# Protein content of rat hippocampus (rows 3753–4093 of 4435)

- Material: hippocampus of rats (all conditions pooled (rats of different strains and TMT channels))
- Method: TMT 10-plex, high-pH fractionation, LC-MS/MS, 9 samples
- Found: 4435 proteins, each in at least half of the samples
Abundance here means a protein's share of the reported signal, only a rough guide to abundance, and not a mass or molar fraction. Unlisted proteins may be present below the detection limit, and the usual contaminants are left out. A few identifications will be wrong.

| symbol | name | abundance (ppm) |
| --- | --- | --- |
| Naa10 | N-terminal amino-acid N(alpha)-acetyltransferase NatA | 8.8 |
| Pcdh8 | Protocadherin-8 | 8.8 |
| Akt2 | RAC-beta serine/threonine-protein kinase | 8.8 |
| Synj2bp | Synaptojanin-2-binding protein | 8.8 |
| Fam117b | Family with sequence similarity 117, member B | 8.8 |
| Fnbp1l | Formin-binding protein 1-like | 8.8 |
| Rbfox3 | RNA binding protein fox-1 homolog | 8.8 |
| Rps6ka1 | Ribosomal protein S6 kinase alpha-1 | 8.7 |
| Dop1b | DOP1 leucine zipper like protein B | 8.7 |
| Nup62 | Nuclear pore glycoprotein p62 | 8.7 |
| Top2a | DNA topoisomerase 2-alpha | 8.7 |
| Jph4 | Junctophilin-4 | 8.7 |
| Tsc22d2 | TSC22 domain family, member 2 | 8.7 |
| Slc44a1 | Choline transporter-like protein 1 | 8.6 |
| Vps33a | Vacuolar protein sorting-associated protein 33A | 8.6 |
| Nudt11 | Diphosphoinositol polyphosphate phosphohydrolase 3-alpha | 8.6 |
| Tmem132a | Transmembrane protein 132A | 8.6 |
| Sdhaf3 | Succinate dehydrogenase assembly factor 3, mitochondrial | 8.6 |
| Gatm | Glycine amidinotransferase, mitochondrial | 8.6 |
| Pla2g6 | 85/88 kDa calcium-independent phospholipase A2 | 8.6 |
| Ppip5k1 | Inositol hexakisphosphate and diphosphoinositol-pentakisphosphate kinase 1 | 8.6 |
| Ppp4r4 | Protein phosphatase 4, regulatory subunit 4 | 8.6 |
| LOC317214 |  | 8.6 |
| Gng12 | Guanine nucleotide-binding protein subunit gamma | 8.6 |
| Rpl36a | Large ribosomal subunit protein eL42 | 8.6 |
| Ctcf | Transcriptional repressor CTCF | 8.6 |
| Rem2 | GTP-binding protein REM 2 | 8.6 |
| Pikfyve | 1-phosphatidylinositol 3-phosphate 5-kinase | 8.6 |
| Polr2e | DNA-directed RNA polymerases I, II, and III subunit RPABC1 | 8.6 |
| Upp1 | Uridine phosphorylase | 8.6 |
| Nup205 | Nucleoporin 205 | 8.5 |
| C2 |  | 8.5 |
| Osbpl8 | Oxysterol-binding protein | 8.5 |
| Erlin1 | Erlin-1 | 8.5 |
| Mt-nd4 | NADH-ubiquinone oxidoreductase chain 4 | 8.5 |
| Tpmt | Thiopurine S-methyltransferase | 8.5 |
| Prpf31 | U4/U6 small nuclear ribonucleoprotein Prp31 | 8.5 |
| Esyt2 | Extended synaptotagmin-2 | 8.5 |
| Snrk | SNF-related serine/threonine-protein kinase | 8.5 |
| Naprt | Nicotinate phosphoribosyltransferase | 8.5 |
| Arpc1b | Actin-related protein 2/3 complex subunit 1B | 8.5 |
| Usp4 | Ubiquitin carboxyl-terminal hydrolase 4 | 8.4 |
| Abhd14b | Putative protein-lysine deacylase ABHD14B | 8.4 |
| Bicd2 | Bicaudal D homolog 2 (Drosophila), isoform CRA_a | 8.4 |
| Unc5c | Netrin receptor UNC5C | 8.4 |
| Nars2 | asparagine--tRNA ligase | 8.3 |
| Bsdc1 | BSD domain containing 1 | 8.3 |
| Gabra5 | Gamma-aminobutyric acid receptor subunit alpha-5 | 8.3 |
| Mboat7 | Leukocyte receptor cluster member 4 | 8.3 |
| Amot | Angiomotin | 8.3 |
| Lysmd2 | LysM, putative peptidoglycan-binding, domain containing 2 | 8.2 |
| ENSRNOG00000068908 | Ig-like domain-containing protein | 8.2 |
| Cadps |  | 8.2 |
| P4htm | Transmembrane prolyl 4-hydroxylase | 8.2 |
| Fyttd1 | UAP56-interacting factor | 8.2 |
| Zhx3 | Zinc fingers and homeoboxes protein 3 | 8.2 |
| Ubl5 | Ubiquitin-like protein 5 | 8.2 |
| Nucb2 | Nucleobindin-2 | 8.2 |
| Lsm6 | U6 snRNA-associated Sm-like protein LSm6 | 8.2 |
| Tmcc3 | Transmembrane and coiled-coil domain family 3 | 8.2 |
| Sap18 | Histone deacetylase complex subunit SAP18 | 8.2 |
| Npc2 | NPC intracellular cholesterol transporter 2 | 8.1 |
| Fn1 | Fibronectin | 8.1 |
| Ptgr3 | 15-oxoprostaglandin 13-reductase | 8.1 |
| Fam241b | Family with sequence similarity 241 member B, pseudogene 1 | 8.1 |
| Rufy1 | RUN and FYVE domain-containing protein 1 | 8.1 |
| Nagk | N-acetyl-D-glucosamine kinase | 8 |
| Kti12 | Protein KTI12 homolog | 8 |
| Mtmr7 | Myotubularin related protein 7 | 8 |
| Sh2d5 | SH2 domain containing 5 | 8 |
| Slc9a1 | Sodium/hydrogen exchanger 1 | 8 |
| Ttc9c | Tetratricopeptide repeat protein 9C | 7.9 |
| Ndufb1 | NADH dehydrogenase [ubiquinone] 1 beta subcomplex subunit 1 | 7.9 |
| Arid1b | AT-rich interaction domain 1B | 7.9 |
| Slc9a7 | Sodium/hydrogen exchanger | 7.9 |
| Mrps9 |  | 7.9 |
| Tusc3 | Tumor suppressor candidate 3 | 7.9 |
| Rhbdd2 | Rhomboid domain containing 2 | 7.9 |
| Armc8 | Armadillo repeat-containing protein 8 | 7.9 |
| Cplx3 | Complexin 3 | 7.9 |
| Cox19 | Cytochrome c oxidase assembly protein COX19 | 7.9 |
| Dcc | Netrin receptor DCC | 7.9 |
| Pip4p1 | Type 1 phosphatidylinositol 4,5-bisphosphate 4-phosphatase | 7.8 |
| Man2c1 | Alpha-mannosidase 2C1 | 7.8 |
| Vav3 | Vav guanine nucleotide exchange factor 3 | 7.8 |
| Epg5 | Ectopic P-granules 5 autophagy tethering factor | 7.8 |
| Dhodh | Dihydroorotate dehydrogenase (quinone), mitochondrial | 7.8 |
| Clybl | Citramalyl-CoA lyase, mitochondrial | 7.8 |
| Vamp8 | Vesicle-associated membrane protein 8 | 7.7 |
| Pcsk2 | Neuroendocrine convertase 2 | 7.7 |
| Stim2 | Stromal interaction molecule 2 | 7.7 |
| Triap1 | TP53 regulated inhibitor of apoptosis 1 | 7.7 |
| Bud31 | Protein BUD31 homolog | 7.7 |
| Ublcp1 | Ubiquitin-like domain-containing CTD phosphatase 1 | 7.7 |
| Afg1l | AFG1-like ATPase | 7.7 |
| Pik3ca | Phosphatidylinositol 4,5-bisphosphate 3-kinase catalytic subunit alpha isoform | 7.7 |
| Prtfdc1 |  | 7.7 |
| Klhl11 | Kelch-like protein 11 | 7.7 |
| Celf6 | CUGBP, Elav-like family member 6 | 7.7 |
| Galnt2 | Polypeptide N-acetylgalactosaminyltransferase | 7.7 |
| Lgals5 | Galectin-5 | 7.7 |
| Usp32 | Ubiquitin carboxyl-terminal hydrolase | 7.7 |
| Sez6 | Seizure related 6 homolog | 7.7 |
| Fcsk | Fucose kinase | 7.6 |
| Ttbk1 | non-specific serine/threonine protein kinase | 7.6 |
| Zmat2 |  | 7.6 |
| Fam98b | Family with sequence similarity 98, member B | 7.6 |
| Gprin3 |  | 7.6 |
| Amfr | E3 ubiquitin-protein ligase AMFR | 7.6 |
| Chmp6 | Charged multivesicular body protein 6 | 7.6 |
| Nudt12 | NAD-capped RNA hydrolase NUDT12 | 7.5 |
| Tmem132b | Transmembrane protein 132B | 7.5 |
| Coq9 | Ubiquinone biosynthesis protein COQ9, mitochondrial | 7.5 |
| Phlda1 | Pleckstrin homology-like domain family A member 1 | 7.5 |
| Usp8 | Ubiquitin carboxyl-terminal hydrolase | 7.5 |
| Vps36 | Vacuolar protein-sorting-associated protein 36 | 7.5 |
| Ddn | Dendrin | 7.5 |
| Fam151b |  | 7.5 |
| Gabra4 | Gamma-aminobutyric acid receptor subunit alpha-4 | 7.5 |
| Agfg2 | ArfGAP with FG repeats 2 | 7.5 |
| Supt5h | Transcription elongation factor SPT5 | 7.5 |
| Fkbp9 | Peptidyl-prolyl cis-trans isomerase FKBP9 | 7.4 |
| Rbm3 | RNA-binding protein 3 | 7.4 |
| Adcy1 | Adenylate cyclase type 1 | 7.4 |
| Rprd1b | Regulation of nuclear pre-mRNA domain-containing protein | 7.4 |
| Sec16a | Protein transport protein sec16 | 7.4 |
| Cyp2d4/Cyp2d26 | Cytochrome P450 2D4 | 7.4 |
| Stat2 | Signal transducer and activator of transcription | 7.4 |
| Fbll1 | Fibrillarin-like 1 | 7.4 |
| Ube2g2 | Ubiquitin-conjugating enzyme E2G 2 | 7.4 |
| Caskin2 | Caskin-2 | 7.3 |
| Slc25a27 | Mitochondrial uncoupling protein 4 | 7.3 |
| Abi2 | Abl-interactor 2 | 7.3 |
| Stk25 | Serine/threonine-protein kinase 25 | 7.3 |
| Magee1 | Melanoma-associated antigen E1 | 7.3 |
| Pnma3 | PNMA family member 3 | 7.3 |
| Gba2 | Non-lysosomal glucosylceramidase | 7.3 |
| Trip12 | E3 ubiquitin-protein ligase TRIP12 | 7.3 |
| Glrx | Glutaredoxin-1 | 7.3 |
| Trip11 | Thyroid hormone receptor interactor 11 | 7.3 |
| Larp4b | La ribonucleoprotein 4B | 7.2 |
| Faim2 | Protein lifeguard 2 | 7.2 |
| Dzank1 | Double zinc ribbon and ankyrin repeat-containing protein 1 | 7.2 |
| Mfn1 | Mitofusin-1 | 7.2 |
| Emc4 | ER membrane protein complex subunit 4 | 7.2 |
| Erbb4 | Receptor tyrosine-protein kinase erbB-4 | 7.2 |
| Padi2 | Protein-arginine deiminase type-2 | 7.2 |
| Srp9 | Signal recognition particle 9 kDa protein | 7.1 |
| Wdr18 | WD repeat-containing protein 18 | 7.1 |
| C4 | Complement C4 | 7.1 |
| Frmd5 | FERM domain containing 5 | 7.1 |
| Hba-a3 | Hemoglobin alpha, adult chain 3 | 7.1 |
| Rab33b | small monomeric GTPase | 7.1 |
| Mars2 | Methionine--tRNA ligase, mitochondrial | 7 |
| Cnpy3 | Protein canopy homolog 3 | 7 |
| Reep6 | Receptor expression-enhancing protein 6 | 7 |
| Tbc1d4 | TBC1 domain family member 4 | 7 |
| Smarca2 | SWI/SNF related, matrix associated, actin dependent regulator of chromatin, subfamily a, member 2 | 7 |
| Hrg | Histidine-rich glycoprotein | 7 |
| Ankrd46 | Ankyrin repeat domain-containing protein 46 | 7 |
| Ybx1 | Y-box-binding protein 1 | 7 |
| Hdac1 | Histone deacetylase 1 | 6.9 |
| Ro60 | RNA-binding protein RO60 | 6.9 |
| Mcam | Cell surface glycoprotein MUC18 | 6.9 |
| Dnajc2 | DnaJ homolog subfamily C member 2 | 6.9 |
| Naa30 | N-alpha-acetyltransferase 30 | 6.9 |
| Dcxr | L-xylulose reductase | 6.9 |
| Paf1 | RNA polymerase II-associated factor 1 homolog | 6.9 |
| Mtfp1 |  | 6.9 |
| Mrps26 | Small ribosomal subunit protein mS26 | 6.9 |
| Adprhl1 | Inactive ADP-ribosyltransferase ARH2 | 6.9 |
| Commd8 | COMM domain containing 8 | 6.9 |
| Arhgap33 | Rho GTPase-activating protein 33 | 6.9 |
| Inpp5k | Inositol polyphosphate-5-phosphatase K | 6.9 |
| Cmc1 | C-x(9)-C motif containing 1 | 6.9 |
| Pde4dip | Myomegalin | 6.8 |
| Crocc | Ciliary rootlet coiled-coil, rootletin | 6.8 |
| Trhde | Thyrotropin-releasing hormone-degrading ectoenzyme | 6.8 |
| Washc3 | WASH complex subunit 3 | 6.8 |
| Sparc | SPARC | 6.8 |
| Wdr20 | WD repeat-containing protein 20 | 6.8 |
| Rtn4ip1 |  | 6.8 |
| Gale | UDP-glucose 4-epimerase | 6.8 |
| Ephb3 | Ephrin type-B receptor 3 | 6.8 |
| Gstt3 |  | 6.8 |
| Cog2 | Conserved oligomeric Golgi complex subunit 2 | 6.8 |
| Sec24b | SEC24 homolog B, COPII coat complex component | 6.8 |
| Cdk16 | Cyclin-dependent kinase 16 | 6.8 |
| Plekha7 | Pleckstrin homology domain containing A7 | 6.8 |
| Snap47 | Synaptosomal-associated protein 47 | 6.8 |
| Cpsf2 | Cleavage and polyadenylation specificity factor subunit 2 | 6.8 |
| Inpp5b | Type II inositol 1,4,5-trisphosphate 5-phosphatase | 6.7 |
| Pgs1 | CDP-diacylglycerol--glycerol-3-phosphate 3-phosphatidyltransferase | 6.7 |
| Rps6ka2 | Ribosomal protein S6 kinase | 6.7 |
| Cep41 | Centrosomal protein of 41 kDa | 6.7 |
| Pcdh17 | Protocadherin 17 | 6.7 |
| Unk | Unk zinc finger | 6.7 |
| Ube2r2 | E2 ubiquitin-conjugating enzyme | 6.7 |
| Vps37b | VPS37B subunit of ESCRT-I | 6.6 |
| Nav3 | Neuron navigator 3 | 6.6 |
| Gatd1 | Glutamine amidotransferase-like class 1 domain-containing protein 1 | 6.6 |
| Zranb2 | Zinc finger Ran-binding domain-containing protein 2 | 6.6 |
| Sdf4 | 45 kDa calcium-binding protein | 6.6 |
| Ipo11 |  | 6.6 |
| Mical1 | [F-actin]-monooxygenase MICAL1 | 6.6 |
| Prps2 | Ribose-phosphate pyrophosphokinase 2 | 6.6 |
| Mrpl58 | Mitochondrial ribosomal protein L58 | 6.6 |
| Dnajb14 | DnaJ homolog subfamily B member 14 | 6.6 |
| Rufy2 | RUN and FYVE domain containing 2 | 6.5 |
| Kcnb1 | Potassium voltage-gated channel subfamily B member 1 | 6.5 |
| Maea | E3 ubiquitin-protein transferase MAEA | 6.5 |
| Emc6 | ER membrane protein complex subunit 6 | 6.5 |
| Mta3 | Metastasis associated 1 family, member 3 | 6.5 |
| Anapc2 | Anaphase-promoting complex subunit 2 | 6.4 |
| Larp7 | La-related protein 7 | 6.4 |
| Mrps33 | Small ribosomal subunit protein mS33 | 6.4 |
| Enpp4 | bis(5'-adenosyl)-triphosphatase | 6.4 |
| Asph | Aspartyl/asparaginyl beta-hydroxylase | 6.4 |
| Cep131 | Centrosomal protein 131 | 6.4 |
| Erich5 | Glutamate-rich 5 | 6.4 |
| Sh3pxd2b | SH3 and PX domains 2B | 6.3 |
| Fem1b | Protein fem-1 homolog B | 6.3 |
| Sfr1 | Swi5-dependent recombination DNA repair protein 1 homolog | 6.3 |
| Ggh | Gamma-glutamyl hydrolase | 6.3 |
| Akr1b7 | Aldo-keto reductase family 1, member B7 | 6.3 |
| Abhd6 | Monoacylglycerol lipase ABHD6 | 6.3 |
| Fbxo22 | F-box protein 22 | 6.3 |
| AABR07021955.1 | Delta(14)-sterol reductase LBR | 6.3 |
| Ltn1 | E3 ubiquitin-protein ligase listerin | 6.3 |
| Adissp | Adipose-secreted signaling protein | 6.3 |
| Zpr1 | Zinc finger protein ZPR1 | 6.3 |
| Renbp | N-acylglucosamine 2-epimerase | 6.3 |
| Mcee | Methylmalonyl CoA epimerase | 6.2 |
| Mctp1 | Multiple C2 and transmembrane domain-containing protein 1 | 6.2 |
| Cops7a | COP9 signalosome subunit 7A | 6.2 |
| Rtf1 | Rtf1, Paf1/RNA polymerase II complex component, homolog (S. cerevisiae) | 6.2 |
| Gmpr2 | GMP reductase | 6.2 |
| C1ql3 | Adiponectin j | 6.1 |
| Rnf25 | Ring finger protein 25 | 6.1 |
| Wdr41 |  | 6.1 |
| Lmbrd1 | Lysosomal cobalamin transport escort protein LMBD1 | 6.1 |
| Tab1 | TGF-beta-activated kinase 1 and MAP3K7-binding protein 1 | 6.1 |
| Ranbp10 | RAN binding protein 10 | 6.1 |
| Cep97 | Centrosomal protein of 97 kDa | 6.1 |
| Mettl27 | Methyltransferase like 27 | 6.1 |
| Rab24 | RAB24, member RAS oncogene family | 6 |
| Slc30a1 | Proton-coupled zinc antiporter SLC30A1 | 6 |
| Bcr | Breakpoint cluster region protein | 6 |
| Brd3 | Bromodomain containing 3 | 6 |
| R3hdm1 | R3H domain containing 1 | 6 |
| Zc3h14 | Zinc finger CCCH domain-containing protein 14 | 6 |
| Cavin2 | Caveolae-associated protein 2 | 6 |
| As3mt | Arsenite methyltransferase | 5.9 |
| Trmt112 | Multifunctional methyltransferase subunit TRM112-like protein | 5.9 |
| C2h1orf52 | Similar to human chromosome 1 open reading frame 52 | 5.9 |
| Capn1 | Calpain-1 catalytic subunit | 5.9 |
| Chat | Choline O-acetyltransferase | 5.9 |
| Arl8b | ADP-ribosylation factor-like protein 8B | 5.9 |
| Ecpas | Ecm29 proteasome adaptor and scaffold | 5.9 |
| Tor1aip1 | Torsin-1A-interacting protein 1 | 5.8 |
| Ablim3 | Actin binding LIM protein family, member 3 | 5.8 |
| Prr7 | Proline-rich protein 7 | 5.8 |
| Snf8 | Vacuolar-sorting protein SNF8 | 5.8 |
| Rpl29 | Large ribosomal subunit protein eL29 | 5.8 |
| Nek9 | non-specific serine/threonine protein kinase | 5.8 |
| Asic1 | Acid-sensing ion channel 1 | 5.8 |
| Cyth2 | Cytohesin-2 | 5.8 |
| Tmem163 | Transmembrane protein 163 | 5.7 |
| Kcnd2 | A-type voltage-gated potassium channel KCND2 | 5.7 |
| Klhl22 | Kelch-like protein 22 | 5.7 |
| Tdrp | Testis development-related protein | 5.7 |
| Fbxo15 | LINE-1 retrotransposable element ORF1 protein | 5.7 |
| Cmtr1 | Cap-specific mRNA (nucleoside-2'-O-)-methyltransferase 1 | 5.7 |
| Cpne8 | Copine-8 | 5.7 |
| Hdac2 | Histone deacetylase | 5.7 |
| Coa4 |  | 5.7 |
| Eif2a | Eukaryotic translation initiation factor 2A | 5.7 |
| Zw10 | Centromere/kinetochore protein zw10 homolog | 5.6 |
| Bbs2 | BBSome complex member BBS2 | 5.6 |
| Golm2 | Protein GOLM2 | 5.6 |
| Mrpl15 | Mitochondrial ribosomal protein L15 | 5.6 |
| Acap3 | Arf-GAP with coiled-coil, ANK repeat and PH domain-containing protein | 5.6 |
| Adgrb2 | Adhesion G protein-coupled receptor B2 | 5.6 |
| Prmt2 | Protein arginine methyltransferase 2 | 5.6 |
| Papss1 | 3'-phosphoadenosine 5'-phosphosulfate synthase 1 | 5.6 |
| Mrpl2 | Large ribosomal subunit protein uL2m | 5.6 |
| Hdac3 | Histone deacetylase 3 | 5.5 |
| Nup35 | Nucleoporin NUP35 | 5.5 |
| Tdrd7 | Tudor domain-containing protein 7 | 5.5 |
| Rln3 | Relaxin-3 | 5.5 |
| H1f10 | H1.10 linker histone | 5.5 |
| Slc2a5 | Solute carrier family 2, facilitated glucose transporter member 5 | 5.5 |
| Vtn | Vitronectin | 5.5 |
| Rbp1 | Retinol-binding protein 1 | 5.5 |
| Dis3 | DIS3 homolog, exosome endoribonuclease and 3'-5' exoribonuclease | 5.5 |
| Tmed8 |  | 5.5 |
| Rchy1 |  | 5.4 |
| Mmp17 | Matrix metallopeptidase 17 | 5.4 |
| Sugp2 | SURP and G patch domain containing 2 | 5.4 |
| Aup1 | Lipid droplet-regulating VLDL assembly factor AUP1 | 5.4 |
| Ciao1 | Probable cytosolic iron-sulfur protein assembly protein CIAO1 | 5.4 |
| Rrm2b | ribonucleoside-diphosphate reductase | 5.4 |
| Wipf2 | WAS/WASL interacting protein family, member 2 | 5.4 |
| Gfm2 | Ribosome-releasing factor 2, mitochondrial | 5.4 |
| Nkiras1 | NFKB inhibitor interacting Ras-like 1 | 5.4 |
| Golga5 | Golgin subfamily A member 5 | 5.3 |
| Lyrm4 | LYR motif containing 4 | 5.3 |
| Uap1 | UDP-N-acetylglucosamine pyrophosphorylase 1 | 5.3 |
| Lamtor1 | Ragulator complex protein LAMTOR1 | 5.3 |
| Pfkfb2 | 6-phosphofructo-2-kinase/fructose-2,6-bisphosphatase 2 | 5.3 |
| Apoa4 | Apolipoprotein A-IV | 5.3 |
| Tenm3 | Teneurin-3 | 5.3 |
| Adgrb3 | Adhesion G protein-coupled receptor B3 | 5.2 |
| Tmem43 | Transmembrane protein 43 | 5.2 |
| Znf365 | Protein ZNF365 | 5.2 |
| Cdh8 | Cadherin-8 | 5.2 |
| Prkg2 | cGMP-dependent protein kinase 2 | 5.2 |
| Fdft1 | Squalene synthase | 5.2 |
| Arhgef17 | Rho guanine nucleotide exchange factor 17 | 5.2 |
| Rit2 | GTP-binding protein Rit2 | 5.2 |
| Celf1 | CUGBP Elav-like family member 1 | 5.2 |
| Ubqln4 | Ubiquilin-4 | 5.2 |
| Smim12 | Small integral membrane protein 12 | 5.2 |
| Fastkd2 | FAST kinase domain-containing protein 2, mitochondrial | 5.2 |
| Scrg1 | Scrapie-responsive protein 1 | 5.2 |
| Ankib1 | RBR-type E3 ubiquitin transferase | 5.1 |
| Mipep | Mitochondrial intermediate peptidase | 5.1 |
| Ift22 | Intraflagellar transport protein 22 homolog | 5.1 |
| Mrpl3 | Large ribosomal subunit protein uL3m | 5.1 |
| Noct | Nocturnin | 5.1 |
| Drg2 | Developmentally regulated GTP binding protein 2 | 5.1 |
| Cnot3 | CCR4-NOT transcription complex, subunit 3 | 5.1 |
| Sdc4 | Syndecan-4 | 5.1 |
| Nudt16 | U8 snoRNA-decapping enzyme | 5.1 |
| Gabra3 | Gamma-aminobutyric acid receptor subunit alpha-3 | 5 |
| Plppr3 | Phospholipid phosphatase-related protein type 3 | 5 |
| Poldip3 | DNA polymerase delta interacting protein 3 | 5 |
| Slc39a12 | Zinc transporter ZIP12 | 5 |
| Ankrd28 | Ankyrin repeat domain 28 | 5 |
| Slc1a1 | Excitatory amino acid transporter 3 | 5 |
| Ctnnbip1 | Beta-catenin-interacting protein 1 | 5 |